# VIT_17s0000g00340 (ATP-dependent Clp protease ATP-binding subunit ClpA-like CD4B, chloroplastic), Vitis vinifera

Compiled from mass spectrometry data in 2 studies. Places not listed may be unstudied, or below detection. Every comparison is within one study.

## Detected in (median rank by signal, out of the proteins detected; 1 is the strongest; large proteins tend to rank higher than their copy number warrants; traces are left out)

leaf (Vitis vinifera with Grapevine red blotch virus) [rank 47 of 3000 (1 study)]
leaf [rank 54 of 2900 (1 study)]
young leaf [rank 74 of 2400 (1 study)]
young leaf (Vitis vinifera with Grapevine red blotch virus) [rank 76 of 2400 (1 study)]
leaf petiole (Vitis vinifera with Grapevine red blotch virus) [rank 540 of 4000 (1 study)]
leaf petiole [rank 640 of 3900 (1 study)]
berry mesocarp [rank 540 of 1400 (1 study)]

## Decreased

veraison vs pre-veraison, in berry mesocarp of Niagara Rosada grapevine: 3.5× (n=3)
post-veraison vs pre-veraison, in berry mesocarp of Niagara Rosada grapevine: 8.3× (n=3)
post-veraison vs veraison, in berry mesocarp of Niagara Rosada grapevine: 2.2× (n=3)